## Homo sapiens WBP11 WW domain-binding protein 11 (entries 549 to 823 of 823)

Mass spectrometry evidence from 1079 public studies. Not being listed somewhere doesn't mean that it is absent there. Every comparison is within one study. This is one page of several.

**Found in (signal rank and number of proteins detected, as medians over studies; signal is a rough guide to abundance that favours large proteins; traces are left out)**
* DU145 cells [no. 2700 of 6200 (2 studies)]
* mesenchymal stem cells [no. 2800 of 6900 (2 studies, 2200 to 3500)]
* podocytes [no. 1900 of 2900 (1 study)]
* HT-1080 cells [no. 2500 of 5000 (5 studies, 1800 to 2700)]
* kidney organoids [no. 2200 of 3800 (2 studies, 1700 to 2600)]
* valve interstitial cells [no. 3100 of 7600 (1 study)]
* cholangiocytes [no. 3000 of 7500 (1 study)]
* liver metastasis [no. 3000 of 7000 (1 study)]
* nasal epithelium ALI culture [no. 2300 of 4300 (1 study)]
* hepatic stellate cells [no. 2800 of 6400 (1 study)]
* glioblastoma primary cells [no. 2000 of 3200 (1 study)]
* rectal cancer [no. 2300 of 4000 (1 study)]
* endothelial cells [no. 2400 of 4300 (1 study)]
* colon cancer cells [no. 2800 of 6100 (1 study)]
* SCC61 cells [no. 2100 of 3300 (1 study)]
* exocrine pancreas parenchyma [no. 2800 of 5900 (1 study)]
* skin [no. 2600 of 5000 (2 studies, 2500 to 2700)]
* liver [no. 2800 of 6000 (6 studies, 2700 to 3300)]
* stem cell-derived cardiomyocyte aggregates [no. 2300 of 4000 (1 study)]
* nasal epithelium ALI culture (Homo sapiens with Severe acute respiratory syndrome coronavirus 2) [no. 2400 of 4300 (1 study)]
* cortical organoids [no. 2600 of 4900 (4 studies, 2300 to 3000)]
* HPNE cells [no. 2600 of 4900 (1 study)]
* honeycomb cyst airway [no. 2200 of 3500 (1 study)]
* MUTZ-3 cells [no. 2400 of 4200 (1 study)]
* skin-derived mast cells [no. 2400 of 4100 (1 study)]
* prefrontal cortex [no. 3400 of 8500 (1 study)]
* thyroid gland [no. 2400 of 4100 (2 studies, 2100 to 2700)]
* kidney [no. 2400 of 4200 (4 studies, 1600 to 4300)]
* OKF6/TERT1 cells [no. 2400 of 4100 (1 study)]
* vertebra [no. 2800 of 5700 (1 study)]
* hepatocytes [no. 2700 of 5100 (3 studies, 2400 to 2700)]
* proximal tubular epithelial cells [no. 3000 of 6400 (1 study)]
* QH cells [no. 2300 of 3500 (1 study)]
* iPSC-derived macrophages [no. 3200 of 7200 (2 studies, 2700 to 3800)]
* N/TERT keratinocytes [no. 2600 of 4700 (1 study)]
* jejunal enterocytes [no. 3000 of 6200 (1 study)]
* thymus [no. 2100 of 3100 (1 study)]
* MDA-MB-231-LM2 cells [no. 2900 of 5600 (1 study)]
* bronchial epithelial cells (Homo sapiens with Severe acute respiratory syndrome coronavirus 2) [no. 2800 of 5400 (1 study)]
* intestinal organoid monolayers (Homo sapiens with microbial community) [no. 3100 of 6300 (1 study)]
* monocyte-derived mature dendritic cells (Homo sapiens with Human alphaherpesvirus 2) [no. 2400 of 3800 (1 study)]
* patient-derived tumoroids [no. 3200 of 6600 (1 study)]
* bronchial epithelial cells [no. 2700 of 4600 (2 studies, 2500 to 2800)]
* low-density neutrophils [no. 2200 of 3200 (1 study)]
* keratinocytes [no. 2500 of 4200 (3 studies, 1300 to 2700)]
* cardiac organoids [no. 2800 of 5200 (2 studies, 2300 to 3400)]
* blood neutrophils [no. 2600 of 4400 (4 studies, 2000 to 3000)]
* JSQ-3 cells [no. 2300 of 3300 (1 study)]
* bronchial epithelial cells (Homo sapiens with Severe acute respiratory syndrome-related coronavirus) [no. 2900 of 5400 (1 study)]
* KGN cells [no. 2700 of 4600 (2 studies, 2100 to 3300)]
* ileum [no. 2400 of 3500 (1 study)]
* liver spheroids [no. 3100 of 5900 (1 study)]
* HCC1937 cells [no. 2600 of 4100 (1 study)]
* pancreatic islets [no. 2800 of 4700 (3 studies, 1600 to 3000)]
* monocyte-derived mature dendritic cells [no. 2500 of 3800 (1 study)]
* craniopharyngioma [no. 2500 of 3600 (1 study)]
* microglia [no. 3500 of 7200 (1 study)]
* jejunal enteroids [no. 3400 of 6700 (1 study)]
* pancreatic stroma [no. 3100 of 5300 (1 study)]
* iPSC-derived myoblasts [no. 3200 of 5700 (1 study)]
* skin fibroblasts [no. 2800 of 4500 (6 studies, 1800 to 3000)]
* organotypic epidermis [no. 3500 of 6700 (1 study)]
* monocyte-derived mature dendritic cells (Homo sapiens with Human alphaherpesvirus 1) [no. 2700 of 3900 (1 study)]
* adrenal gland [no. 3600 of 6900 (2 studies, 3200 to 4000)]
* differentiated neural progenitor cells [no. 3300 of 5900 (1 study)]
* jejunal mucosa [no. 3500 of 6400 (1 study)]
* cardiac fibroblasts [no. 2800 of 3900 (1 study)]
* KURAMOCHI cells [no. 3100 of 5100 (1 study)]
* blastocyst [no. 3400 of 5800 (1 study)]
* right atrium [no. 3200 of 5200 (1 study)]
* bone marrow mesenchymal stromal cells [no. 3400 of 5800 (1 study)]
* colon mucosa [no. 3200 of 4900 (1 study)]
* skin organoid epidermis [no. 3900 of 7100 (1 study)]
* brain [no. 3300 of 5100 (3 studies, 2900 to 3400)]
* left ventricle [no. 4000 of 6200 (3 studies, 1500 to 4100)]
* anterior lens capsule [no. 3800 of 5500 (1 study)]
* placenta barrier model [no. 4400 of 7200 (1 study)]
* IMR-90 cells [no. 4500 of 7500 (1 study)]
* hippocampal graft (Homo sapiens with Mus musculus) [no. 4900 of 7600 (1 study)]

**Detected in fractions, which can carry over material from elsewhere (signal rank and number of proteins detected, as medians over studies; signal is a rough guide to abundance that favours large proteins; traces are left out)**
* HEK293F cells, nucleus [no. 280 of 5100 (1 study)]
* Huh7 cells, cytoplasm [no. 310 of 5700 (1 study)]
* Huh7 cells, nucleus [no. 350 of 4200 (1 study)]
* naive pluripotent stem cells, chromatin [no. 420 of 5600 (1 study)]
* HEK293 cells, chromatin [no. 460 of 4500 (1 study)]
* U2OS cells, nucleus [no. 410 of 3100 (1 study)]
* HAP1 cells, nucleus [no. 390 of 2400 (1 study)]
* Jurkat cells, nucleus [no. 370 of 1900 (1 study)]
* fibroblasts, nucleus [no. 690 of 6600 (1 study)]
* fibroblasts, nucleus (Homo sapiens with Murine respirovirus) [no. 700 of 6600 (1 study)]
* KBM-7 cells, chromatin [no. 500 of 3200 (1 study)]
* RPE1 cells, chromatin [no. 640 of 4600 (1 study)]
* SU-DHL-5 cells, chromatin [no. 560 of 3400 (1 study)]
* HEK293 cells, nucleus [no. 350 of 1200 (1 study)]
* foreskin fibroblasts, nucleus [no. 690 of 4500 (1 study)]
* HEK293 cells, nucleoplasm [no. 640 of 3700 (2 studies, 420 to 860)]
* HEK293T cells, microsomes [no. 850 of 6400 (1 study)]
* HEK293T cells, gel filtration complex fractions [no. 460 of 1500 (1 study)]
* HCT116 cells, nucleus [no. 600 of 2700 (1 study)]
* HEK293 cells, Sarkosyl-soluble fraction [no. 700 of 3300 (1 study)]
* A549 cells, early endosomes (Homo sapiens with Influenza A virus) [no. 1100 of 7400 (1 study)]
* U2OS cells, chromatin [no. 890 of 3600 (2 studies, 650 to 1100)]
* MDA-MB-231 cells, nucleus [no. 1000 of 4600 (1 study)]
* pancreatic cancer cell lines, cell surface [no. 930 of 3600 (1 study)]
* A549 cells, late endosomes (Homo sapiens with Influenza A virus) [no. 1500 of 7200 (1 study)]
* HEK293 cells, soluble fraction [no. 1300 of 4300 (1 study)]
* BLaER1 cells, chromatin [no. 1300 of 4800 (1 study)]
* rhabdomyosarcoma cells, membranes [no. 1300 of 4500 (1 study)]
* K562 cells, NP-40-soluble fraction [no. 1600 of 5400 (1 study)]
* engineered vascular tissue, soluble extract [no. 2400 of 8100 (1 study)]

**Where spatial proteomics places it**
* nucleus [U2OS cells, NCI-H1568 cells, NCI-H1975 cells, NCI-H2009 cells, NCI-H727 cells, Flp-In 293 cells, HEK293 cells, THP-1 cells]
* nucleosol [HCC827 cells, MCF7 cells, NCI-H322 cells]

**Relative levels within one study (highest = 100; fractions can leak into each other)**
* embryoid bodies 100, induced pluripotent stem cells 82, foreskin fibroblasts 50
* UT-7 cells 100, PL-21 cells 98, SIG-M5 cells 92, ME-1 cells 89, down to HL-60 cells 38
* KYSE-270 cells 100, SU.86.86 cells 97, TT cells 72, COR-L24 cells 49
* 2102Ep cells 100, embryonic stem cells 40
* skull 100, pelvis 58, vertebra 44
* U2OS cells 100, HEK293T cells 83, RPE1 cells 58, HCT116 cells 55
* HLE cells 100, PLC/PRF/5 cells 98, Huh7 cells 97, HLF cells 78, down to SNU-182 cells 28
* MIA PaCa-2 cells 100, SW1990 cells 88, AsPC-1 cells 61, HPAC cells 55, down to Panc 10.05 cells 42
* A2780 cells 100, ES-2 cells 100, JHOC-5 cells 94, IGROV1 cells 83, down to KURAMOCHI cells 44
* fractions of neural stem cells: nucleus 100, whole 32, cytosol 25
* MOLM-16 cells 100, K562 cells 74, NOMO-1 cells 49
* fractions of HEK293T cells: whole 100, microsomes 97, SEC61b-positive ER membrane vesicles 26

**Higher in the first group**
* SARS-CoV-2 infection vs mock, in primary human brain astrocytes cultured from healthy cortical tissue: 1.5× (n=3)
* BT-549 triple-negative breast cancer cells vs non-tumorigenic MCF-10A cells, in human BT-549 breast cancer cells vs human MCF-10A breast epithelial cells: 1.6× (n=9)
* colorectal cancer tumor vs adjacent normal tissue, in colon tissue from colorectal cancer patients: 2× (n=45)
* neoplastic parenchyma vs histologically healthy acinar parenchyma, in microdissected parenchymal regions of pancreas from pancreatic ductal adenocarcinoma patients: 2.1× (n=9)
* HNF4A DNA-binding domain deletion vs wild type, at day 9, in hepatic progenitor cells (day 9 of differentiation) derived from human embryonic stem cells: 1.5× (n=4)
* LYN knockout vs wild type, in secreted proteins in serum-free conditioned medium of human HS-5 bone marrow stromal cells: quantified only in LYN KO (n=3)
* iPSC 201B7 vs parental dermal fibroblasts, in human induced pluripotent stem cells 201B7 vs human dermal fibroblasts HDF1388 in culture: 3.6× (n=3)
* day 7 of differentiation vs day 0 iPSCs, in human Ff-I01 iPSCs differentiated into hepatocyte-like cells in 2D culture: 1.4× (n=3)
* hepatocellular carcinoma tumor vs adjacent non-tumor tissue, in liver tissue from patients with hepatocellular carcinoma: 3.2× (n=124)
* 32 °C vs 37 °C in CPSF6 knockdown cells, in human U-2 OS osteosarcoma cells: 1.5× (n=4)
* H2O2 (60 min) vs untreated, in chromatin fraction of human U2OS cells: 1.6× (n=4)

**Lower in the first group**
* 6 Gy irradiation (48 h) vs untreated, in PBRM1 knockout cells, in human 1BR3-hTERT immortalized fibroblasts: 1.4× (n=2)
* actinomycin D + nutlin-3a vs untreated, in human A549 lung carcinoma cells (lysate): 2.3× (n=3)
* bleomycin (60 ug/mL, 72 h) vs DMSO control, in human A549 lung adenocarcinoma cells: 1.8× (n=5)
* EBV infection (14 days) vs uninfected, in primary B cells isolated from human peripheral blood and cultured: 1.3× (n=3)
* EBV infection (28 days) vs uninfected, in primary B cells isolated from human peripheral blood and cultured: 1.3× (n=3)
* day 70 vs day 0 of differentiation, in human cerebral organoids derived from stem cells: 1.5× (n=4)
* day 120 vs day 0 of differentiation, in human cerebral organoids derived from stem cells: 1.7× (n=4)
* cortical organoids (IDMA medium) vs undifferentiated iPSCs, in 10-week cortical organoids differentiated from human induced pluripotent stem cells vs human induced pluripotent stem cells (UCLiOO017-A-1 line): 2.7× (n=3)
* cortical organoids (BrainPhys medium) vs undifferentiated iPSCs, in 10-week cortical organoids differentiated from human induced pluripotent stem cells vs human induced pluripotent stem cells (UCLiOO017-A-1 line): 8.2× (n=3)
* 90 days of differentiation vs undifferentiated stem cells, in human neocortex-derived neuroepithelial stem cell cultures: 1.7× (n=3)
* 120 days of differentiation vs undifferentiated stem cells, in human neocortex-derived neuroepithelial stem cell cultures: 1.7× (n=2)
* miR-497-5p mimic vs negative control mimic, in human DLD-1 colorectal cancer cells: 1.5× (n=3)
* 14 days on 3D PDMS scaffolds vs day 0, in CD34-positive hematopoietic stem cells from mobilized peripheral blood of healthy donors, expanded in vitro: 1.7× (n=4)
* testosterone, follistatin and myokine cocktail combined vs untreated, in human embryonic stem cell-derived skeletal muscle myotubes (GENEA016 line) differentiated in culture: 1.7× (n=3)
* follistatin vs untreated, in human embryonic stem cell-derived skeletal muscle myotubes (GENEA016 line) differentiated in culture: 1.7× (n=3)
* ionizing radiation-induced senescence vs proliferating cells, in human hTERT RPE-1 retinal pigment epithelial cells: 2.7× (n=4)
* Inflachromene (5 days) vs untreated, in proliferative early-passage human IMR90 lung fibroblasts: 1.7× (n=3)
* Ngn2-induced neurons (18 days) vs hiPSCs, in human hiPSC-derived Ngn2-induced neurons vs human hiPSCs: 1.7× (n=2)
* day 2 vs day 0 of neuronal differentiation, in H9 human embryonic stem cells differentiating into induced neurons by NGN2 induction: 1.4× (n=2)
* day 8 vs day 0 of neuronal differentiation, in H9 human embryonic stem cells differentiating into induced neurons by NGN2 induction: 1.8× (n=2)
* day 10 vs day 0 of neuronal differentiation, in H9 human embryonic stem cells differentiating into induced neurons by NGN2 induction: 1.5× (n=2)
* day 40 neurons vs undifferentiated iPSCs, in human iPSC-derived NGN2-induced glial-free excitatory neurons (igNeurons) differentiated from iPSCs: 3.9× (n=3)
* day 7 of neuronal induction vs undifferentiated iPSCs, in human iPSC-derived cells carrying doxycycline-inducible NGN2, cultured feeder-free: 1.6× (n=3)
* day 14 of neuronal induction vs undifferentiated iPSCs, in human iPSC-derived cells carrying doxycycline-inducible NGN2, cultured feeder-free: 1.9× (n=3)
* day 60 vs day 5 of maturation, wild type, in human iPSC-derived cardiomyocytes: 3.9× (n=3)
* day 60 vs day 5 of maturation, cTnC D65A mutant, in human iPSC-derived cardiomyocytes: 13× (n=3)
* day 17 of differentiation vs day 0, in human induced pluripotent stem cells differentiated into keratinocytes in culture: 1.6× (n=5)
* day 10 of neuronal differentiation vs undifferentiated iPSCs, in human KOLF2.1J iPSCs differentiated into neurons in culture: 1.6× (n=5)
* day 14 of neuronal differentiation vs undifferentiated iPSCs, in human KOLF2.1J iPSCs differentiated into neurons in culture: 3.2× (n=5)
* day 21 of neuronal differentiation vs undifferentiated iPSCs, in human KOLF2.1J iPSCs differentiated into neurons in culture: 2.5× (n=5)
* day 28 of neuronal differentiation vs undifferentiated iPSCs, in human KOLF2.1J iPSCs differentiated into neurons in culture: 2.4× (n=5)
* HSV-1 (MOI 0.1, 5 days) vs mock infection, in human iPSC-derived (KOLF2.1J) neurons differentiated for 21 days: 1.7× (n=3)
* HSV-1 (MOI 1, 5 days) vs mock infection, in human iPSC-derived (KOLF2.1J) neurons differentiated for 21 days: 1.7× (n=3)
* day 21 of differentiation vs day 0 iPSCs, in human Ff-I01 iPSCs differentiated into hepatocyte-like cells in 2D culture: 1.6× (n=3)
* chronic BRAF-inhibitor resistant vs parental, both DMSO-treated, in human K029A melanoma cells: 1.5× (n=3)
* differentiation day 4 (96 h) vs proliferating myoblasts (day -1), in immortalized human KM155C25 skeletal muscle satellite cells: 1.3× (n=3)
* long-term estrogen deprivation vs parental regular medium, in human MCF7 breast cancer cells: 1.5× (n=3)
* palbociclib (7 days) vs DMSO, in serum-containing medium, in human MDA-MB-231 breast cancer cells: 1.9× (n=2)
* palbociclib (7 days) vs DMSO, serum-free medium for the last 24 h, in human MDA-MB-231 breast cancer cells: 1.7× (n=3)
* doxycycline-induced EWSR1-FLI1 knockdown vs untreated, in human MHH-ES-1 Ewing sarcoma cells with doxycycline-inducible EWSR1-FLI1 shRNA: 1.5× (n=3)
* PC3 prostate cancer cells vs benign RWPE-1 cells, both in MEM, in human PC3 prostate cancer cells vs human RWPE-1 benign prostate epithelial cells: 2× (n=3)
* day 18 vs day 0 of neuronal induction, 2D culture, in human ReNcell neural stem cells differentiated into neurons: 1.6× (n=2)
* day 8 vs day 0 of neuronal induction, 3D culture, in human ReNcell neural stem cells differentiated into neurons: 1.7× (n=2)
* day 18 vs day 0 of neuronal induction, 3D culture, in human ReNcell neural stem cells differentiated into neurons: 2.5× (n=2)
* palbociclib 6 days vs 2 days, in human RPE1 cells arrested in G1 with palbociclib: 1.3× (n=3)
* palbociclib alone (enlarged) vs palbociclib plus Torin1 for 6 days, in human RPE1 cells arrested in G1 with palbociclib: 1.4× (n=3)
* enlarged cells vs contact-inhibited cells, both in palbociclib for 6 days, in human RPE1 cells arrested in G1 with palbociclib: 1.3× (n=3)
* 20 nm ammonium gold nanoparticles (15 µg/mL, 24 h) vs untreated, in undifferentiated human THP-1 monocytic cells: 1.6× (n=3)
* aging vs control, in human WI-38 fibroblast cells: 2.3×

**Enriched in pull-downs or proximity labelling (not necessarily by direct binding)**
* HA-EDEM2 pull-down vs empty vector pull-down, in anti-HA pull-downs from human A375 melanoma cells: 5× (n=3)
* anti-SND1 pull-down vs IgG, uninfected cells, in co-immunoprecipitations from human A549-ACE2 cells: 2.4× (n=2)
* TCL1A antibody pull-down vs IgG isotype control, in immunoprecipitates from human chronic lymphocytic leukemia cells vs immunoprecipitates from human B-cell lysates: quantified only in CLL TCL1A IP (n=3)
* XIST RNA FISH+ labeling vs control, in streptavidin pull-downs of biotinylated proteins from fixed human cultured cells: 4.4× (n=3)
* LNA phosphorothioate SSO pull-down vs beads alone, in streptavidin bead pull-downs from lysates of differentiated human KM571 muscle cells: quantified only in LNA SSO (n=3)
* BirA*-ARGLU1 pull-down vs BirA* alone, both vehicle-treated, in BioID streptavidin pull-downs of BirA*-ARGLU1 from human Flp-In T-REx 293 cells vs streptavidin pull-downs of BirA* control from human Flp-In T-REx 293 cells: 52× (n=2)
* BirA-ADAR1 p110 vs BirA-GFP, both poly(I:C) treated, in BioID proximity-labeling pull-downs from human Flp-In T-REx 293 cells: quantified only in p110 poly(I:C) (n=3)
* ARID1A antibody pull-down vs IgG control, in anti-ARID1A co-immunoprecipitations from human HBLAK urothelial cells: quantified only in ARID1A IP (n=3)
* EYA4-APEX vs cytosolic APEX, in APEX proximity-labelling streptavidin pull-downs from human HEK293 cells expressing mu-opioid receptor: 11× (n=3)
* full-length RNPS1-TurboID vs NLS-TurboID control, in streptavidin pull-downs of biotinylated proteins from human HEK293 Flp-In T-REx cells expressing FLAG-TurboID constructs: 6.8× (n=4)
* full-length RNPS1-UltraID vs NLS-UltraID control, in streptavidin pull-downs of biotinylated proteins from human HEK293 Flp-In T-REx cells expressing Myc-UltraID constructs: quantified only in RNPS1 full-length (n=4)
* EHMT2-BirA*Flag pull-down vs BirA*Flag alone, in streptavidin pull-downs from human HEK293 cells: 4.3× (n=3)
* BirA*Flag-tLT330 pull-down vs BirA*Flag alone, in streptavidin pull-downs from human HEK293 cells: 5.9× (n=3)
* tLT330-BirA*Flag pull-down vs BirA*Flag alone, in streptavidin pull-downs from human HEK293 cells: 3.2× (n=3)
* AMP-Rlig1 pull-down vs bead control, unstressed cells, in pull-downs with recombinant AMP-Rlig1 from lysates of human HEK293 Rlig1-knockout cells vs pull-downs with beads alone from lysates of human HEK293 Rlig1-knockout cells: 14× (n=3)
* K57A-Rlig1 pull-down vs bead control, unstressed cells, in pull-downs with recombinant K57A-Rlig1 from lysates of human HEK293 Rlig1-knockout cells vs pull-downs with beads alone from lysates of human HEK293 Rlig1-knockout cells: 5.8× (n=3)
* PPP1CA-FLAG pull-down (non-targeting siRNA) vs empty FLAG vector, in anti-FLAG pull-downs from human HEK293T cells: quantified only in PPP1CA siCTRL (n=3)
* PPP1CA-FLAG pull-down (URI1 siRNA) vs empty FLAG vector, in anti-FLAG pull-downs from human HEK293T cells: quantified only in PPP1CA siURI1 (n=3)
* organic solvent extraction followed by Ti4+-IMAC capture vs total cell lysate, in human 293T cells: 15× (n=3)
* organic solvent extraction of cross-linked nucleic acid-protein complexes vs total cell lysate, in human 293T cells: 5.9× (n=3)
* TurboID-FOXQ1 pull-down vs TurboID alone, in streptavidin pull-downs from human HEK293T cells expressing TurboID, treated with biotin: 3.4× (n=4)
* TRMT112-BirA* pull-down vs eGFP-BirA*, in BioID streptavidin pull-downs from human HEK293T cells: 2.7× (n=5)
* EGFP-RBM10 pull-down vs EGFP alone, both untreated, in anti-GFP pull-downs from human HEK293T cells expressing EGFP-RBM10 vs anti-GFP pull-downs from human HEK293T cells expressing EGFP: quantified only in RBM10 untreated (n=3)
* K1 anti-dsRNA antibody pull-down vs control, after RNase T1 treatment, in anti-dsRNA antibody pull-downs from RNase T1-treated human HEK293T cell lysate: 2.7× (n=4)
* GFP-WDFY2 pull-down vs GFP alone, in GFP-Trap pull-downs from human hTERT-RPE1 cells stably expressing GFP-WDFY2 vs GFP-Trap pull-downs from human hTERT-RPE1 cells stably expressing GFP: quantified only in GFP-WDFY2 (n=3)
* anti-DCAF1 pull-down vs IgG pull-down, VPR08 (150)-treated cells, in immunoprecipitates from human JJN3 myeloma cells: 2.2× (n=3)
* anti-DCAF1 pull-down vs IgG pull-down, VPR08 (300)-treated cells, in immunoprecipitates from human JJN3 myeloma cells: 3.5× (n=3)
* ARNTL pull-down vs IgG, cells in FBS, in RIME pull-downs from human LNCaP prostate cancer cells: 4.5× (n=4)
* ARNTL pull-down vs IgG, cells treated with enzalutamide for 48 h, in RIME pull-downs from human LNCaP prostate cancer cells: 2.6× (n=4)
* ERα-Flag BAR without doxycycline vs with doxycycline (ERα-Flag silenced), in anti-Flag BAR pull-downs from human MCF7-Tet-Off cells with inducible ERα-Flag: 6.9× (n=3)
* TRIM24 pull-down vs IgG, in RIME pull-downs from human MCF-7 cells: 2.5× (n=4)
* anti-ER pull-down vs rabbit IgG, both DMSO-treated, in RIME pull-downs from human MCF7 cells: 3.6× (n=4)
* anti-ER pull-down vs rabbit IgG, both Nutlin-treated, in RIME pull-downs from human MCF7 cells: 2.8× (n=4)
* IRF9-TurboID vs TurboID-GFP, both with IFN-α2 for 120 min, in streptavidin pull-downs of biotinylated proteins from human MRC-5/hTERT lung fibroblasts expressing TurboID fusions: quantified only in IRF9 120 min (n=3)
* anti-PCGF6 pull-down vs rabbit IgG, DMSO-treated cells, in RIME pull-downs from human OCI-Ly7 lymphoma cells: 2.5× (n=4)
* CDK11 pull-down vs rabbit IgG, DMSO-treated cells, in pull-downs from nuclear and chromatin lysates of human THP-1 cells: quantified only in CDK11 DMSO (n=3)
* CDK11 pull-down vs rabbit IgG, OTS964-treated cells, in pull-downs from nuclear and chromatin lysates of human THP-1 cells: quantified only in CDK11 OTS964 (n=3)
* TurboID-PML wild type vs TurboID alone, in streptavidin pull-downs from human U2OS cell lines stably expressing TurboID constructs: 4.5× (n=3)
* TurboID-PML 3MAS mutant vs TurboID alone, in streptavidin pull-downs from human U2OS cell lines stably expressing TurboID constructs: 6.9× (n=3)
* TurboID-PML wild type vs TurboID alone, both with arsenic trioxide, in streptavidin pull-downs from human U2OS cell lines stably expressing TurboID constructs: quantified only in PML WT ATO (n=3)
* TurboID-TAp53β pull-down vs TurboID alone, in streptavidin pull-downs from human U2OS Flp-In T-REx cells expressing TurboID fusions, induced with tetracycline for 24 h: 5.6× (n=3)
* TurboID-Δ133p53α pull-down vs TurboID alone, in streptavidin pull-downs from human U2OS Flp-In T-REx cells expressing TurboID fusions, induced with tetracycline for 24 h: 4.5× (n=3)
* TurboID-Δ133p53β pull-down vs TurboID alone, in streptavidin pull-downs from human U2OS Flp-In T-REx cells expressing TurboID fusions, induced with tetracycline for 24 h: 2.4× (n=3)
* TurboID-Δ40p53α pull-down vs TurboID alone, in streptavidin pull-downs from human U2OS Flp-In T-REx cells expressing TurboID fusions, induced with tetracycline for 24 h: 8.8× (n=3)
* ARID1A antibody pull-down vs IgG control, in anti-ARID1A co-immunoprecipitations from human UROtsa urothelial cells: 150× (n=3)

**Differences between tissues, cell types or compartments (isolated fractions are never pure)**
* embryonal carcinoma cells vs foreskin fibroblasts, in Homo sapiens: quantified only in EC cells (n=3)
* late vs early endosomes, infected without amphotericin B, in Homo sapiens A549 cells: 1.5× lower (n=3)
* nucleus vs cytosol, resting cells, in Homo sapiens CD4+ T cells: 4.1× higher (n=3)
* isolated cerebral vessels vs bulk cortical tissue, in cortical brain tissue of healthy adult humans: 1.9× higher (n=4)
* nucleus vs cytoplasm in mock-infected cells, in Homo sapiens cultured cells: 17× higher (n=4)
* embryonic stem cells vs foreskin fibroblasts, in Homo sapiens: quantified only in hESCs (n=3)
* fibroblasts vs iPSCs, in Homo sapiens: 1.6× lower (n=3)
* foreskin fibroblasts vs H9 embryonic stem cells, in Homo sapiens: 1.6× lower (n=3)
* foreskin fibroblasts vs HS980 embryonic stem cells, in Homo sapiens: 1.6× lower (n=3)
* nuclear vs cytoplasmic fraction, mock-infected, in Homo sapiens foreskin fibroblasts: 11× higher (n=3)
* HCT116 vs HCT15 cells, both with BSA vehicle, in Homo sapiens: 1.5× lower (n=6)
* nuclear fraction vs cytoplasmic fraction, in Homo sapiens HEK293F cells: 13× higher (n=4)
* HUVECs vs iPSCs, in Homo sapiens: 2× lower (n=3)
* neurites vs somata, wild-type ZNF804A, in Homo sapiens iPSC-derived cortical neurons: 2.5× lower (n=5)
* KURAMOCHI vs OVSAHO cells, in Homo sapiens: 1.5× lower (n=6)
* KURAMOCHI vs NIHOVCAR3 cells, in Homo sapiens: 1.7× lower (n=6)
* KURAMOCHI vs CAOV3 cells, in Homo sapiens: 1.7× lower (n=6)
* nucleus vs whole cell input, in human neural stem cells: 3.2× higher (n=4)
* nucleus vs cytosol, in human neural stem cells: 3.9× higher (n=4)
* RKO cells vs iPSCs, in Homo sapiens: 1.4× higher (n=3)
* skull vs vertebra, in Homo sapiens: 2.3× higher (n=15)

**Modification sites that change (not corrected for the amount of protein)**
* K13 acetylation (Q9Y2W2): MS-275 (3 µM, 6 h) vs untreated, in human HAP1 cells: 1.3× lower (n=3)
* K13 acetylation (Q9Y2W2): MS-275 (3 µM, 24 h) vs untreated, in human HAP1 cells: 1.7× lower (n=3)
* K372 acetylation (Q9Y2W2): MS-275 (3 µM, 24 h) vs untreated, in human HAP1 cells: 1.7× lower (n=3)
* K565 acetylation (Q9Y2W2): HDAC3 knockout with catalytically inactive HDAC3 vs wild type, in human HAP1 cells: 1.7× higher (n=3)
* S181 phosphorylation (Q9Y2W2): 30 min anti-IgM stimulation vs unstimulated, both with DMSO solvent, in human BL-2 Burkitt lymphoma cells: 2.1× lower (n=2)
* S181 phosphorylation (Q9Y2W2): 10% serum (10 min) vs untreated, in human ML-1 cells: 2× higher (n=4)
* S181 phosphorylation (Q9Y2W2): DYRK1A(WT)-SFB overexpression vs parental, in human RPE-1 retinal pigment epithelial cells: 2.5× lower (n=4)
* S181 phosphorylation (Q9Y2W2): kinase-dead DYRK1A(K188R)-SFB vs wild-type DYRK1A-SFB overexpression, in human RPE-1 retinal pigment epithelial cells: 2× higher (n=4)
* S237 phosphorylation (Q9Y2W2): DYRK1A(WT)-SFB overexpression vs parental, in human RPE-1 retinal pigment epithelial cells: 1.7× higher (n=4)
* S237 phosphorylation (Q9Y2W2): kinase-dead DYRK1A(K188R)-SFB vs wild-type DYRK1A-SFB overexpression, in human RPE-1 retinal pigment epithelial cells: 1.7× lower (n=4)
* S361 and/or S364 phosphorylation (Q9Y2W2): LB-100 (4 µM, 12 h) vs untreated, in human SW-480 colorectal adenocarcinoma cells: 1.8× lower (n=4)
* S600 phosphorylation (Q9Y2W2): 30 min anti-IgM stimulation vs unstimulated, both with DMSO solvent, in human BL-2 Burkitt lymphoma cells: 1.9× higher (n=2)
* S600 phosphorylation (Q9Y2W2): 10% serum (10 min) vs untreated, in human BT-474 cells: 6.7× higher (n=4)
* S600 phosphorylation (Q9Y2W2): 10% serum (10 min) vs untreated, in human cardiac myocytes (HCM) in culture: 5.5× higher (n=4)
* S600 phosphorylation (Q9Y2W2): 10% serum (10 min) vs untreated, in human DLD-1 cells: 4× higher (n=4)
* S600 phosphorylation (Q9Y2W2): activation for 15 min vs unstimulated, in human Jurkat T cells: 4× higher (n=3)
* S600 phosphorylation (Q9Y2W2): vvDD-IL2 vaccinia virus infection vs mock, in human PANC-1 pancreatic carcinoma cells: 2.3× higher (n=4)
* S600 phosphorylation (Q9Y2W2): USP7 inhibitor (2 h) vs untreated, in human retinal pigment epithelial cells: 1.6× higher (n=3)
* S600 phosphorylation (Q9Y2W2): USP7 inhibitor (4 h) vs untreated, in human retinal pigment epithelial cells: 1.5× higher (n=2)
* S600 phosphorylation (Q9Y2W2): okadaic acid vs untreated, in human retinal pigment epithelial cells: 6.1× higher (n=3)
* S600 phosphorylation (Q9Y2W2): LB-100 (4 µM, 12 h) vs untreated, in human SW-480 colorectal adenocarcinoma cells: 4.7× higher (n=4)
* S604 phosphorylation (Q9Y2W2): 30 min anti-IgM stimulation vs unstimulated, both with DMSO solvent, in human BL-2 Burkitt lymphoma cells: 3.2× higher (n=2)
* S604 phosphorylation (Q9Y2W2): okadaic acid vs untreated, in human retinal pigment epithelial cells: 3.3× higher (n=3)
* T328 phosphorylation (Q9Y2W2): vvDD-IL2 vaccinia virus infection vs mock, in human PANC-1 pancreatic carcinoma cells: 1.8× lower (n=4)
* Y114 phosphorylation (Q9Y2W2): regorafenib, selumetinib, vemurafenib and GDC-0994 combination vs vehicle, in human SW620 colorectal carcinoma cells: 1.8× higher (n=2)